# FTN_1109 Rhodanese-like family protein in Francisella tularensis [A0Q6Y0]

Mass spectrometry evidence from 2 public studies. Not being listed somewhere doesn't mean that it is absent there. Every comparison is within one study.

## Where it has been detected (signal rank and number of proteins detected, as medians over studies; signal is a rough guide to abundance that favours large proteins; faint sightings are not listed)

cultured cells: no. 99 of 1300 (1 study)

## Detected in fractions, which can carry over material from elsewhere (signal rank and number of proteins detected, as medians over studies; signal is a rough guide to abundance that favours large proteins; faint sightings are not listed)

cultured cells, membranes: no. 280 of 1100 (1 study)

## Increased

lpxD1 null mutant vs wild type, both at 21 °C [membrane-enriched fraction of Francisella tularensis subsp. novicida U112 cultures]: 2.2x (n=3)